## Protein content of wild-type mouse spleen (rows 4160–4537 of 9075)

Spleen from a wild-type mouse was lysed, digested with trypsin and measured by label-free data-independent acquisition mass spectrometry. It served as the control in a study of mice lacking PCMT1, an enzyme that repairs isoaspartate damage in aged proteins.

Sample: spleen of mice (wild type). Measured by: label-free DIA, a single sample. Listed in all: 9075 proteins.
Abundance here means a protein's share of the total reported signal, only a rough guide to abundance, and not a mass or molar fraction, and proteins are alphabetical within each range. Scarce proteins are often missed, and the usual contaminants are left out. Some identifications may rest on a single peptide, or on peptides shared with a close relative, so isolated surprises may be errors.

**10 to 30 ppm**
- Putative protein-lysine deacylase ABHD14B (Abhd14b)
- Protein Abitram (Abitram)
- BRISC complex subunit Abraxas 2 (Abraxas2)
- Peroxisomal acyl-coenzyme A oxidase 3 (Acox3)
- Actin-related protein 6 (Actr6)
- Adenosine deaminase (Ada)
- 1-acyl-sn-glycerol-3-phosphate acyltransferase delta (Agpat4)
- Adenylate kinase isoenzyme 1 (Ak1)
- Aldo-keto reductase family 1 member B7 (Akr1b7)
- RAC-beta serine/threonine-protein kinase (Akt2)
- Fructose-bisphosphate aldolase C (Aldoc)
- AMP deaminase 2 (Ampd2)
- Anaphase-promoting complex subunit 4 (Anapc4)
- Ankyrin repeat and SAM domain-containing protein 1A (Anks1a)
- Amine oxidase [copper-containing] 3 (Aoc3)
- Apoptotic protease-activating factor 1 (Apaf1)
- Rho guanine nucleotide exchange factor 7 (Arhgef7)
- ADP-ribosylation factor-like protein 4A (Arl4a)
- Damage-control phosphatase ARMT1 (Armt1)
- Arpin (Arpin)
- Ankyrin repeat and SOCS box protein 11 (Asb11)
- Autophagy-related protein 101 (Atg101)
- ATPase inhibitor, mitochondrial (Atp5if1)
- Renin receptor (Atp6ap2)
- Tyrosine-protein kinase receptor UFO (Axl)
- Beta-1,4 N-acetylgalactosaminyltransferase 1 (B4galnt1)
- Bromodomain adjacent to zinc finger domain protein 1A (Baz1a)
- BCLAF1 and THRAP3 family member 3 (Bclaf3)
- D-beta-hydroxybutyrate dehydrogenase, mitochondrial (Bdh1)
- B-cell linker protein (Blnk)
- BMP-2-inducible protein kinase (Bmp2k)
- BolA-like protein 1 (Bola1)
- Fanconi anemia group J protein homolog (Brip1)
- BRO1 domain-containing protein BROX (Brox)
- Serine/threonine-protein kinase BRSK2 (Brsk2)
- UPF0690 protein C1orf52 homolog (C1orf52)
- Complement C1q subcomponent subunit B (C1qb)
- Cell adhesion molecule 1 (Cadm1)
- Calcium/calmodulin-dependent protein kinase type II subunit beta (Camk2b)
- Caspase recruitment domain-containing protein 11 (Card11)
- Protein CASC3 (Casc3)
- Mitochondrial potassium channel (Ccdc51)
- Cerebral cavernous malformations protein 2 homolog (Ccm2)
- Cyclin-A2 (Ccna2)
- CD151 antigen (Cd151)
- Complement decay-accelerating factor, GPI-anchored (Cd55)
- Cdc42 effector protein 3 (Cdc42ep3)
- Cell division cycle-associated protein 3 (Cdca3)
- Cyclin-dependent kinase 12 (Cdk12)
- Cyclin-dependent kinase 13 (Cdk13)
- Cadherin EGF LAG seven-pass G-type receptor 3 (Celsr3)
- Centrin-2 (Cetn2)
- Mitochondrial intermembrane space import and assembly protein 40 (Chchd4)
- Chromodomain-helicase-DNA-binding protein 8 (Chd8)
- Serine/threonine-protein kinase Chk2 (Chek2)
- Chitinase domain-containing protein 1 (Chid1)
- Carbohydrate sulfotransferase 3 (Chst3)
- Protein Churchill (Churc1)
- Citron Rho-interacting kinase (Cit)
- C-type lectin domain family 1 member B (Clec1b)
- Cytochrome c oxidase assembly factor 7 (Coa7)
- COMM domain-containing protein 8 (Commd8)
- NADPH-dependent 3-demethoxyubiquinone 3-hydroxylase, mitochondrial (Coq7)
- Carboxypeptidase M (Cpm)
- CREB-regulated transcription coactivator 2 (Crtc2)
- Cysteine sulfinic acid decarboxylase (Csad)
- Casein kinase I isoform gamma-2 (Csnk1g2)
- Cleavage stimulation factor subunit 3 (Cstf3)
- Copper homeostasis protein cutC homolog (Cutc)
- Pre-mRNA-splicing factor CWC22 homolog (Cwc22)
- Coxsackievirus and adenovirus receptor homolog (Cxadr)
- Disheveled-associated activator of morphogenesis 1 (Daam1)
- Diacylglycerol lipase-alpha (Dagla)
- DDB1- and CUL4-associated factor 7 (Dcaf7)
- DCN1-like protein 5 (Dcun1d5)
- N(G),N(G)-dimethylarginine dimethylaminohydrolase 1 (Ddah1)
- Probable ATP-dependent RNA helicase DDX20 (Ddx20)
- Probable ATP-dependent RNA helicase DDX49 (Ddx49)
- Probable ATP-dependent RNA helicase DHX40 (Dhx40)
- Dynein axonemal assembly factor 5 (Dnaaf5)
- DnaJ homolog subfamily C member 5 (Dnajc5)
- Dedicator of cytokinesis protein 5 (Dock5)
- Protein DPCD (Dpcd)
- Zinc finger protein ubi-d4 (Dpf2)
- Zinc finger protein DPF3 (Dpf3)
- Protein C-mannosyl-transferase DPY19L1 (Dpy19l1)
- ATP-dependent RNA helicase homolog DQX1 (Dqx1)
- Sister chromatid cohesion protein DCC1 (DSCC1)
- D-aminoacyl-tRNA deacylase 1 (Dtd1)
- Denticleless protein homolog (Dtl)
- Dual specificity protein phosphatase 23 (Dusp23)
- Cytoplasmic dynein 2 intermediate chain 2 (Dync2i2)
- Ethylmalonyl-CoA decarboxylase (Echdc1)
- Evolutionarily conserved signaling intermediate in Toll pathway, mitochondrial (Ecsit)
- Protein EFR3 homolog A (Efr3a)
- Etoposide-induced protein 2.4 (Ei24)
- Eukaryotic translation initiation factor 2-alpha kinase 3 (Eif2ak3)
- EARP and GARP complex-interacting protein 1 (Eipr1)
- Endosome/lysosome-associated apoptosis and autophagy regulator family member 2 (Elapor2)
- Very long chain fatty acid elongase 1 (Elovl1)
- ER membrane protein complex subunit 4 (Emc4)
- Alpha-endosulfine (Ensa)
- E1A-binding protein p400 (Ep400)
- Endoplasmic reticulum lectin 1 (Erlec1)
- Exocyst complex component 1 (Exoc1)
- Exocyst complex component 5 (Exoc5)
- Exosome complex component MTR3 (Exosc6)
- Coagulation factor XIII A chain (F13a1)
- Acyl-CoA 6-desaturase (Fads2)
- Fumarylacetoacetase (Fah)
- Protein FAM76A (Fam76a)
- Fibrillin-1 (Fbn1)
- F-box/LRR-repeat protein 6 (Fbxl6)
- Low affinity immunoglobulin gamma Fc region receptor II (Fcgr2)
- Peptidyl-prolyl cis-trans isomerase FKBP10 (Fkbp10)
- Peptidyl-prolyl cis-trans isomerase FKBP9 (Fkbp9)
- Filamin-C (Flnc)
- Fragile X messenger ribonucleoprotein 1 (Fmr1)
- Focadhesin (Focad)
- Alpha-ketoglutarate-dependent dioxygenase FTO (Fto)
- Tissue alpha-L-fucosidase (Fuca1)
- Glucose-6-phosphatase 3 (G6pc3)
- N-acetylgalactosaminyltransferase 7 (Galnt7)
- Gem-associated protein 2 (Gemin2)
- FAD-linked sulfhydryl oxidase ALR (Gfer)
- Zinc finger protein Gfi-1b (Gfi1b)
- Ribosome-releasing factor 2, mitochondrial (Gfm2)
- ADP-ribosylation factor-binding protein GGA3 (Gga3)
- Gamma-glutamylcyclotransferase (Ggct)
- GTPase IMAP family member 5 (Gimap5)
- Golgin subfamily A member 4 (Golga4)
- Golgi SNAP receptor complex member 1 (Gosr1)
- Glutathione S-transferase A3 (Gsta3)
- Maleylacetoacetate isomerase (Gstz1)
- Transcription initiation factor IIA subunit 2 (Gtf2a2)
- General transcription factor 3C polypeptide 5 (Gtf3c5)
- HAUS augmin-like complex subunit 5 (Haus5)
- Methyltransferase HEMK2 (Hemk2)
- High mobility group protein 20A (Hmg20a)
- 4-hydroxyphenylpyruvate dioxygenase (Hpd)
- Homologous recombination OB-fold protein (Hrob)
- Hyaluronidase-4 (Hyal4)
- Isoamyl acetate-hydrolyzing esterase 1 homolog (Iah1)
- Interferon-activable protein 203 (Ifi203)
- Insulin-like growth factor 2 mRNA-binding protein 3 (Igf2bp3)
- Immunoglobulin heavy constant gamma 2B (Ighg2b)
- Immunoglobulin superfamily member 6 (Igsf6)
- Interleukin-18 (Il18)
- Inositol monophosphatase 2 (Impa2)
- Importin-8 (Ipo8)
- Immunity-related GTPase family Q protein (Irgq)
- Integrin alpha-5 (Itga5)
- Inter-alpha-trypsin inhibitor heavy chain H2 (Itih2)
- Histone acetyltransferase KAT6B (Kat6b)
- Potassium voltage-gated channel subfamily A member 2 (Kcna2)
- Voltage-gated potassium channel subunit beta-2 (Kcnab2)
- Lysine-specific demethylase 2A (Kdm2a)
- Kinesin-like protein KIF14 (Kif14)
- La-related protein 4 (Larp4)
- LEM domain-containing protein 2 (Lemd2)
- Lengsin (Lgsn)
- Phospholysine phosphohistidine inorganic pyrophosphate phosphatase (Lhpp)
- Lipoyl synthase, mitochondrial (Lias)
- LIM domain-containing protein 2 (Limd2)
- Leucine-rich repeat and WD repeat-containing protein 1 (LRWD1)
- Latent-transforming growth factor beta-binding protein 2 (Ltbp2)
- Lymphocyte antigen 6C1 (Ly6c1)
- Leucine zipper transcription factor-like protein 1 (Lztfl1)
- Macrophage immunometabolism regulator (Macir)
- Transcription factor MafK (Mafk)
- Membrane-associated guanylate kinase, WW and PDZ domain-containing protein 1 (Magi1)
- m-AAA protease-interacting protein 1, mitochondrial (Maip1)
- Mucosa-associated lymphoid tissue lymphoma translocation protein 1 homolog (Malt1)
- Dual specificity mitogen-activated protein kinase kinase 6 (Map2k6)
- Mitogen-activated protein kinase kinase kinase kinase 1 (Map4k1)
- Methylcrotonoyl-CoA carboxylase beta chain, mitochondrial (Mccc2)
- Multiple coagulation factor deficiency protein 2 homolog (Mcfd2)
- Mediator of RNA polymerase II transcription subunit 18 (Med18)
- Mediator of RNA polymerase II transcription subunit 30 (Med30)
- Mediator of RNA polymerase II transcription subunit 4 (Med4)
- Mediator of RNA polymerase II transcription subunit 8 (Med8)
- Methyltransferase-like 26 (Mettl26)
- Microfibrillar-associated protein 1A (Mfap1a/Mfap1b)
- Calcium uptake protein 1, mitochondrial (Micu1)
- Mesoderm induction early response protein 1 (Mier1)
- Neutrophil collagenase (Mmp8)
- MOB kinase activator 1A (Mob1a)
- C-type mannose receptor 2 (Mrc2)
- rRNA methyltransferase 3, mitochondrial (Mrm3)
- Large ribosomal subunit protein uL1m (Mrpl1)
- Large ribosomal subunit protein uL16m (Mrpl16)
- Large ribosomal subunit protein mL37 (Mrpl37)
- Large ribosomal subunit protein mL52 (Mrpl52)
- Small ribosomal subunit protein uS15m (Mrps15)
- Large ribosomal subunit protein mL65 (Mrps30)
- Small ribosomal subunit protein uS5m (Mrps5)
- Small ribosomal subunit protein bS6m (Mrps6)
- Cytochrome c oxidase subunit 1 (Mtco1)
- Mitochondrial transcription rescue factor 1 (Mtres1)
- Myeloid differentiation primary response protein MyD88 (Myd88)
- Nicotinate phosphoribosyltransferase (Naprt)
- Neural cell adhesion molecule 1 (Ncam1)
- Condensin-2 complex subunit D3 (Ncapd3)
- Neurochondrin (Ncdn)
- Nucleoporin NDC1 (Ndc1)
- Kinetochore protein NDC80 homolog (Ndc80)
- Protein arginine methyltransferase NDUFAF7, mitochondrial (Ndufaf7)
- Peptide-N(4)-(N-acetyl-beta-glucosaminyl)asparagine amidase (Ngly1)
- Nucleoside diphosphate kinase homolog 7 (Nme7)
- Nucleolar protein 11 (Nol11)
- Glucocorticoid receptor (Nr3c1)
- Neurogranin (Nrgn)
- Sterol-4-alpha-carboxylate 3-dehydrogenase, decarboxylating (Nsdhl)
- Protein N-terminal glutamine amidohydrolase (Ntaq1)
- NudC domain-containing protein 2 (Nudcd2)
- NAD-capped RNA hydrolase NUDT12 (Nudt12)
- Kinetochore protein Nuf2 (Nuf2)
- Optic atrophy 3 protein homolog (Opa3)
- Ubiquitin thioesterase OTUB2 (Otub2)
- Deubiquitinase OTUD6B (Otud6b)
- 3-oxoacyl-[acyl-carrier-protein] synthase, mitochondrial (Oxsm)
- Phosphoprotein associated with glycosphingolipid-enriched microdomains 1 (Pag1)
- Paladin (Pald1)
- Poly(ADP-ribose) glycohydrolase (Parg)
- Paired box protein Pax-5 (Pax5)
- cGMP-specific 3',5'-cyclic phosphodiesterase (Pde5a)
- Pyridoxal-dependent decarboxylase domain-containing protein 1 (Pdxdc1)
- Chronophin (Pdxp)
- ATP-dependent 6-phosphofructokinase, muscle type (Pfkm)
- Lysine-specific demethylase PHF2 (Phf2)
- PHD finger protein 6 (Phf6)
- E3 SUMO-protein ligase PIAS4 (Pias4)
- GPI-anchor transamidase component PIGU (Pigu)
- Type 2 phosphatidylinositol 4,5-bisphosphate 4-phosphatase (Pip4p2)
- PITH domain-containing protein 1 (Pithd1)
- Cytosolic phospholipase A2 (Pla2g4a)
- Placenta-specific gene 8 protein (Plac8)
- Phospholipid phosphatase 3 (Plpp3)
- GDP-fucose protein O-fucosyltransferase 2 (Pofut2)
- DNA polymerase beta (Polb)
- DNA polymerase delta subunit 4 (Pold4)
- DNA-directed RNA polymerase II subunit RPB9 (Polr2i)
- Nuclear envelope pore membrane protein POM 121 (Pom121)
- Periostin (Postn)
- Serine/threonine-protein phosphatase with EF-hands 2 (Ppef2)
- Serine/threonine-protein phosphatase 2A 56 kDa regulatory subunit epsilon isoform (Ppp2r5e)
- Serine/threonine-protein phosphatase 6 regulatory subunit 2 (Ppp6r2)
- PRELI domain-containing protein 1, mitochondrial (Prelid1)
- cAMP-dependent protein kinase type I-beta regulatory subunit (Prkar1b)
- Protein kinase C alpha type (Prkca)
- PRKR-interacting protein 1 (Prkrip1)
- Pre-mRNA-processing factor 40 homolog B (Prpf40b)
- PH and SEC7 domain-containing protein 3 (Psd3)
- Proteasome activator complex subunit 4 (Psme4)
- Receptor-type tyrosine-protein phosphatase alpha (Ptpra)
- Pseudouridylate synthase 7 homolog (Pus7)
- Peroxidasin homolog (Pxdn)
- Rab11 family-interacting protein 5 (Rab11fip5)
- Rab GTPase-activating protein 1-like (Rabgap1l)
- Rab-like protein 3 (Rabl3)
- Rac GTPase-activating protein 1 (Racgap1)
- RalA-binding protein 1 (Ralbp1)
- Ran guanine nucleotide release factor (Rangrf)
- Ras-interacting protein 1 (Rasip1)
- Ras association domain-containing protein 2 (Rassf2)
- Ras association domain-containing protein 4 (Rassf4)
- Retinol-binding protein 1 (Rbp1)
- Rabenosyn-5 (Rbsn)
- ATP-dependent DNA helicase Q1 (Recql)
- Transcription factor RelB (Relb)
- Resistin-like gamma (Retnlg)
- Blood group Rh(D) polypeptide (Rhd)
- Ras and Rab interactor 3 (Rin3)
- Serine/threonine-protein kinase RIO2 (Riok2)
- Receptor-interacting serine/threonine-protein kinase 1 (Ripk1)
- RNA ligase 1 (Rlig1)
- E3 ubiquitin-protein ligase RNF181 (Rnf181)
- RNA-binding region-containing protein 3 (Rnpc3)
- Retinitis pigmentosa 9 protein homolog (rp9)
- RPA-interacting protein (Rpain)
- Ribosome production factor 1 (Rpf1)
- Ribosomal protein S6 kinase alpha-4 (Rps6ka4)
- Ribosomal protein S6 kinase beta-1 (Rps6kb1)
- Ribosomal protein S6 kinase beta-2 (Rps6kb2)
- Ras-related GTP-binding protein A (Rraga)
- Ras-related protein R-Ras2 (Rras2)
- Ribosome biogenesis regulatory protein homolog (Rrs1)
- Sterile alpha motif domain-containing protein 9-like (Samd9l)
- Secretory carrier-associated membrane protein 5 (Scamp5)
- Sentrin-specific protease 3 (Senp3)
- O-phosphoseryl-tRNA(Sec) selenium transferase (Sepsecs)
- Septin-10 (Septin10)
- Corticosteroid-binding globulin (Serpina6)
- Sideroflexin-2 (Sfxn2)
- Signaling threshold-regulating transmembrane adapter 1 (Sit1)
- Mitochondrial glutamate carrier 1 (Slc25a22)
- Probable RNA polymerase II nuclear localization protein SLC7A6OS (Slc7a6os)
- Pre-mRNA-splicing factor SLU7 (Slu7)
- SWI/SNF-related matrix-associated actin-dependent regulator of chromatin subfamily D member 1 (Smarcd1)
- Vinexin (Sorbs3)
- Transcription factor Sp2 (Sp2)
- Steroid receptor RNA activator 1 (Sra1)
- Protein SSXT (Ss18)
- Single-stranded DNA-binding protein 3 (Ssbp3)
- Type 2 lactosamine alpha-2,3-sialyltransferase (St3gal6)
- Stabilin-2 (Stab2)
- Stefin-2 (Stfa2)
- Steryl-sulfatase (Sts)
- SURP and G-patch domain-containing protein 1 (Sugp1)
- Inactive C-alpha-formylglycine-generating enzyme 2 (Sumf2)
- Small VCP/p97-interacting protein (Svip)
- Nesprin-1 (Syne1)
- Synaptogyrin-2 (Syngr2)
- Synaptojanin-1 (Synj1)
- Synergin gamma (Synrg)
- Transcription initiation factor TFIID subunit 7 (Taf7)
- Deoxyribonuclease TATDN1 (Tatdn1)
- TBC1 domain family member 1 (Tbc1d1)
- Transcription elongation factor A N-terminal and central domain-containing protein 2 (Tceanc2)
- Transcobalamin-2 (Tcn2)
- Tyrosyl-DNA phosphodiesterase 1 (Tdp1)
- tRNA (32-2'-O)-methyltransferase regulator THADA (Thada)
- THAP domain-containing protein 11 (Thap11)
- Protein THEMIS2 (Themis2)
- Mitochondrial import inner membrane translocase subunit Tim29 (Timm29)
- Triokinase/FMN cyclase (Tkfc)
- Transmembrane 9 superfamily member 2 (Tm9sf2)
- Transmembrane emp24 domain-containing protein 1 (Tmed1)
- Transmembrane emp24 domain-containing protein 3 (Tmed3)
- Transmembrane protein 11, mitochondrial (Tmem11)
- Transmembrane protein 256 (Tmem256)
- Transmembrane protein 9B (Tmem9b)
- Torsin-1A (Tor1a)
- TOX high mobility group box family member 3 (Tox3)
- Cdc42-interacting protein 4 (Trip10)
- tRNA (adenine(58)-N(1))-methyltransferase catalytic subunit TRMT61A (Trmt61a)
- tRNA-splicing endonuclease subunit Sen15 (Tsen15)
- Tetraspanin-14 (Tspan14)
- Tetraspanin-4 (Tspan4)
- Thiosulfate sulfurtransferase (Tst)
- Alpha-tocopherol transfer protein-like (Ttpal)
- Tubulin beta-4A chain (Tubb4a)
- Gamma-tubulin complex component 3 (Tubgcp3)
- Thioredoxin-like protein 4A (Txnl4a)
- Splicing factor U2AF 26 kDa subunit (U2af1l4)
- Ubiquitin-associated and SH3 domain-containing protein A (Ubash3a)
- Ubiquitin-associated and SH3 domain-containing protein B (Ubash3b)
- Ubiquitin-conjugating enzyme E2 G1 (Ube2g1)
- Ubiquitin conjugation factor E4 A (Ube4a)
- E3 ubiquitin-protein ligase UBR2 (Ubr2)
- E3 ubiquitin-protein ligase UHRF2 (Uhrf2)
- Protein unc-119 homolog B (Unc119b)
- Uridine phosphorylase 1 (Upp1)
- Nucleolar pre-ribosomal-associated protein 1 (Urb1)
- Ubiquitin carboxyl-terminal hydrolase 48 (Usp48)
- U3 small nucleolar RNA-associated protein 6 homolog (Utp6)
- Vacuolar ATPase assembly protein VMA22 (Vma22)
- Vacuole membrane protein 1 (Vmp1)
- Vacuolar protein sorting-associated protein 16 homolog (Vps16)
- Vacuolar protein sorting-associated protein 41 homolog (Vps41)
- Vacuolar protein sorting-associated protein 4A (Vps4a)
- Vacuolar protein sorting-associated protein 53 homolog (Vps53)
- WASH complex subunit 1 (Washc1)
- WW domain-binding protein 4 (Wbp4)
- WD repeat-containing protein 7 (Wdr7)
- WD repeat-containing protein 70 (Wdr70)
- Protein wntless homolog (Wls)
- ATPase WRNIP1 (Wrnip1)
- Pre-mRNA-splicing regulator WTAP (Wtap)
- Exportin-6 (Xpo6)
- Z-DNA-binding protein 1 (Zbp1)
- Protein archease (Zbtb8os)
- Zinc finger CCCH domain-containing protein 18 (Zc3h18)
- AN1-type zinc finger protein 6 (Zfand6)
- Zinc fingers and homeoboxes protein 2 (Zhx2)
- Zinc finger MYM-type protein 2 (Zmym2)
- Zinc finger protein 592 (Znf592)
- E3 ubiquitin-protein ligase ZNF598 (Znf598)